Title: Proteins co-purifying with FLAG-tagged NUDT5 Y74F from human HEK293T cells, compared with an untagged control pull-down

NUDT5 is an ADP-sugar pyrophosphatase that binds PPAT, the rate-limiting enzyme of de novo purine synthesis. Purine nucleotides act as molecular glues that tether NUDT5 to PPAT. Tyrosine 74 of NUDT5 can be phosphorylated, and the Y74F mutant replaces it with phenylalanine, which cannot carry a phosphate. The 3xFlag-tagged mutant was expressed from a lentiviral vector in HEK293T cells and pulled down on anti-FLAG beads, with an anti-FLAG pull-down from untagged cells as the background control.

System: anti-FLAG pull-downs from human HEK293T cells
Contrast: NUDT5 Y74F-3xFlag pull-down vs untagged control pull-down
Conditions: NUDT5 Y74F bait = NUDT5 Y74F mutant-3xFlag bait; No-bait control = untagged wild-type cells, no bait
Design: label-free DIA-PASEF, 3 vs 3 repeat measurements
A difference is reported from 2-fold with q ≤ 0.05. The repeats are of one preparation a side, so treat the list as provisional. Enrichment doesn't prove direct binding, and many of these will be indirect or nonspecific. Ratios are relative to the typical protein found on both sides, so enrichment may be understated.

Of 2066 proteins compared, 237 were enriched.

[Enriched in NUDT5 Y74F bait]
NUDT5: 520x, 3/3 agree
PYCR1: 510x, 3/3 agree
PPAT: 480x, 3/3 agree
SKA2: 350x, 3/3 agree
PYCR2: 240x, 3/3 agree
SKA3: 190x, 3/3 agree
SKA1: 120x, 3/3 agree
PYCR3: 45x, 3/3 agree
MAD2L1: 34x, 3/3 agree
CS: 20x, 3/3 agree
ARL1: 14x, 3/3 agree
AHSA1: 12x, 3/3 agree
ID4: 12x, 3/3 agree
NCOR2: 11x, 3/3 agree
TYMS: 9.7x, 3/3 agree
HSPA8: 8.9x, 3/3 agree
NAE1: 8.3x, 3/3 agree
BICD2: 8x, 3/3 agree
HSPA4L: 6.8x, 3/3 agree
HSPA4: 6.7x, 3/3 agree
FSCN1: 6.4x, 3/3 agree
NBN: 6.3x, 3/3 agree
SERPINB1: 6.1x, 3/3 agree
FAM50A: 5.6x, 3/3 agree
UQCRC1: 5.6x, 3/3 agree
CHEK1: 5.3x, 3/3 agree
UFC1: 5.1x, 3/3 agree
TRAF6: 4.8x, 3/3 agree
NUP153: 4.8x, 3/3 agree
METAP2: 4.7x, 3/3 agree
BAG4: 4.6x, 3/3 agree
GRN: 4.6x, 3/3 agree
NARF: 4.6x, 3/3 agree
SAMHD1: 4.5x, 3/3 agree
UQCRH: 4.5x, 3/3 agree
CHTF18: 4.5x, 3/3 agree
TUBA8: 4.3x, 3/3 agree
NFRKB: 4.3x, 3/3 agree
CHMP1A: 4.2x, 3/3 agree
FSTL1: 4.1x, 3/3 agree
NUP214: 4.1x, 3/3 agree
NACA: 4.1x, 3/3 agree
HSPA1A/HSPA1B: 4.1x, 3/3 agree
NSF: 4.1x, 3/3 agree
PDPK1/PDPK2P: 4.1x, 3/3 agree
CDKN2AIP: 4x, 3/3 agree
BCAS3: 4x, 2/2 agree
CD2AP: 3.9x, 3/3 agree
CYRIB: 3.9x, 2/2 agree
KPNA4: 3.9x, 3/3 agree
HSPD1: 3.9x, 3/3 agree
ZZZ3: 3.8x, 3/3 agree
FABP5: 3.8x, 3/3 agree
HSPH1: 3.8x, 3/3 agree
ISYNA1: 3.7x, 3/3 agree
GOPC: 3.7x, 3/3 agree
HSDL1: 3.7x, 3/3 agree
FAM72C/FAM72D: 3.7x, 3/3 agree
PATZ1: 3.7x, 2/2 agree
TBC1D13: 3.7x, 3/3 agree
AAMDC: 3.5x, 3/3 agree
FASTKD5: 3.5x, 3/3 agree
FNTA: 3.4x, 3/3 agree
C15orf40: 3.4x, 3/3 agree
LRRC41: 3.4x, 3/3 agree
UNC119B: 3.4x, 3/3 agree
AMD1: 3.4x, 3/3 agree
ACADM: 3.4x, 3/3 agree
ARFGAP3: 3.4x, 3/3 agree
PYGL: 3.4x, 3/3 agree
ANKHD1: 3.3x, 3/3 agree
AGL: 3.3x, 3/3 agree
CSTF3: 3.3x, 3/3 agree
DCP1A: 3.2x, 3/3 agree
ACSL4: 3.2x, 2/2 agree
RIPK1: 3.2x, 3/3 agree
KIF21A: 3.2x, 3/3 agree
BUB1: 3.2x, 3/3 agree
MTR: 3.2x, 3/3 agree
GATD3: 3.1x, 3/3 agree
GRPEL1: 3.1x, 3/3 agree
CLINT1: 3.1x, 3/3 agree
EARS2: 3.1x, 3/3 agree
QPCT: 3.1x, 3/3 agree
NUB1: 3.1x, 3/3 agree
ACBD3: 3.1x, 3/3 agree
ATP6V1E1: 3x, 3/3 agree
NDUFAB1: 3x, 3/3 agree
MARS2: 3x, 3/3 agree
FKBP1A: 3x, 3/3 agree
HSPA9: 3x, 3/3 agree
ADI1: 3x, 3/3 agree
CDK5: 3x, 3/3 agree
MYBL2: 3x, 3/3 agree
EMD: 3x, 3/3 agree
NAA10: 3x, 3/3 agree
CDK6: 2.9x, 3/3 agree
TJP1: 2.9x, 3/3 agree
CSTF2: 2.9x, 3/3 agree
CCNB1: 2.9x, 3/3 agree
ACSF2: 2.9x, 3/3 agree
HDDC3: 2.9x, 3/3 agree
STMN1: 2.8x, 3/3 agree
DPH7: 2.8x, 3/3 agree
COPB2: 2.8x, 3/3 agree
PPP4R1: 2.8x, 2/2 agree
APP: 2.8x, 3/3 agree
PRH1: 2.8x, 3/3 agree
ARL3: 2.8x, 3/3 agree
PRKCD: 2.8x, 3/3 agree
ALDH18A1: 2.8x, 3/3 agree
ATP5F1B: 2.8x, 2/2 agree
IDH3A: 2.7x, 3/3 agree
PPME1: 2.7x, 3/3 agree
TBL2: 2.7x, 2/2 agree
REL: 2.7x, 3/3 agree
GPX4: 2.6x, 3/3 agree
CMBL: 2.6x, 3/3 agree
CBR1: 2.6x, 3/3 agree
GFPT1: 2.6x, 3/3 agree
BORCS6: 2.6x, 3/3 agree
BRME1: 2.6x, 3/3 agree
GDI2: 2.6x, 3/3 agree
IAH1: 2.6x, 3/3 agree
EFEMP1: 2.6x, 3/3 agree
PEPD: 2.6x, 3/3 agree
CSTF1: 2.5x, 3/3 agree
RNH1: 2.5x, 3/3 agree
HPRT1: 2.5x, 3/3 agree
NCDN: 2.5x, 3/3 agree
CSTB: 2.5x, 3/3 agree
NUDT16L1: 2.5x, 3/3 agree
MIF: 2.5x, 3/3 agree
BAG6: 2.5x, 3/3 agree
HAUS5: 2.5x, 3/3 agree
GAPDH: 2.5x, 3/3 agree
NOSIP: 2.5x, 3/3 agree
GOLGB1: 2.5x, 3/3 agree
SCAF11: 2.5x, 3/3 agree
XRCC3: 2.5x, 3/3 agree
FPGS: 2.5x, 3/3 agree
WDR70: 2.5x, 3/3 agree
RRM1: 2.5x, 3/3 agree
DUSP11: 2.4x, 3/3 agree
NUCB1: 2.4x, 3/3 agree
ACTR8: 2.4x, 3/3 agree
GGCT: 2.4x, 3/3 agree
FERMT2: 2.4x, 3/3 agree
MVD: 2.4x, 3/3 agree
HOOK1: 2.4x, 3/3 agree
DNAAF2: 2.4x, 3/3 agree
NCOA3: 2.4x, 3/3 agree
DICER1: 2.4x, 3/3 agree
DUS3L: 2.4x, 2/2 agree
HSPBP1: 2.4x, 3/3 agree
DNAJC2: 2.4x, 3/3 agree
CTSB: 2.4x, 3/3 agree
CDK4: 2.4x, 3/3 agree
FHL1: 2.4x, 3/3 agree
GBF1: 2.4x, 3/3 agree
DCAF7: 2.4x, 3/3 agree
NFATC3: 2.3x, 3/3 agree
ZNF503: 2.3x, 3/3 agree
BUB3: 2.3x, 3/3 agree
OSGEP: 2.3x, 3/3 agree
ARAP1: 2.3x, 2/2 agree
CPOX: 2.3x, 3/3 agree
GFM1: 2.3x, 3/3 agree
PKM: 2.3x, 3/3 agree
FAM117B: 2.3x, 3/3 agree
ANKRD39: 2.3x, 3/3 agree
FTO: 2.3x, 3/3 agree
ANKS1A: 2.3x, 3/3 agree
SRGAP2: 2.3x, 3/3 agree
USP22: 2.3x, 3/3 agree
TRMT11: 2.3x, 3/3 agree
FBXL18: 2.3x, 3/3 agree
BLVRA: 2.3x, 3/3 agree
LRCH3: 2.3x, 3/3 agree
AMMECR1: 2.3x, 3/3 agree
JPT2: 2.3x, 3/3 agree
CDK5RAP1: 2.3x, 3/3 agree
RAB21: 2.2x, 2/2 agree
TCF20: 2.2x, 3/3 agree
PLAA: 2.2x, 3/3 agree
DOHH: 2.2x, 3/3 agree
HDDC2: 2.2x, 3/3 agree
SMC6: 2.2x, 3/3 agree
MSRA: 2.2x, 3/3 agree
CASP8AP2: 2.2x, 2/2 agree
BAG3: 2.2x, 3/3 agree
ADSL: 2.2x, 3/3 agree
SPTLC1: 2.2x, 3/3 agree
TTK: 2.2x, 3/3 agree
SEC31A: 2.2x, 3/3 agree
MSRB3: 2.2x, 3/3 agree
TCEAL4: 2.2x, 3/3 agree
P3H1: 2.2x, 2/2 agree
TRAFD1: 2.2x, 3/3 agree
CTSD: 2.2x, 3/3 agree
GNB1L: 2.2x, 3/3 agree
GPX1: 2.2x, 3/3 agree
MAVS: 2.1x, 3/3 agree
UCK2: 2.1x, 3/3 agree
UBXN1: 2.1x, 3/3 agree
RPS27A: 2.1x, 3/3 agree
CAMKK2: 2.1x, 3/3 agree
UIMC1: 2.1x, 3/3 agree
MTHFD2: 2.1x, 3/3 agree
MTMR3: 2.1x, 3/3 agree
PGLS: 2.1x, 3/3 agree
CASP2: 2.1x, 3/3 agree
NUMB: 2.1x, 3/3 agree
BCOR: 2.1x, 3/3 agree
ARF5: 2.1x, 3/3 agree
NISCH: 2.1x, 3/3 agree
C8orf82: 2x, 3/3 agree
TRIP13: 2x, 3/3 agree
GLOD4: 2x, 3/3 agree
PIN1: 2x, 3/3 agree
SSBP1: 2x, 3/3 agree
CRYBG3: 2x, 3/3 agree
SMOC1: 2x, 3/3 agree
RABGAP1: 2x, 3/3 agree
GOLGA4: 2x, 2/2 agree
SUCLG1: 2x, 3/3 agree
ATP6V1H: 2x, 3/3 agree
TPI1: 2x, 3/3 agree
STOML2: 2x, 3/3 agree
PPID: 2x, 3/3 agree
TAGLN2: 2x, 3/3 agree
SASS6: 2x, 3/3 agree
VIM: 2x, 3/3 agree
IRF2BP2: 2x, 3/3 agree
C1QB: 2x, 3/3 agree
FKBP15: 2x, 3/3 agree

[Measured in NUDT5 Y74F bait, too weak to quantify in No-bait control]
DPP9: 3/3 replicates

The Y74F bait recovers the same main partners reported for wild-type NUDT5 at similarly high enrichment. These include PPAT, PYCR1, PYCR2 and PYCR3, and the SKA1, SKA2 and SKA3 kinetochore subunits, so loss of this phosphorylation site does not obviously prevent these associations. The bait was overexpressed rather than expressed at its natural level. Each condition has three technical replicates, not independent biological samples.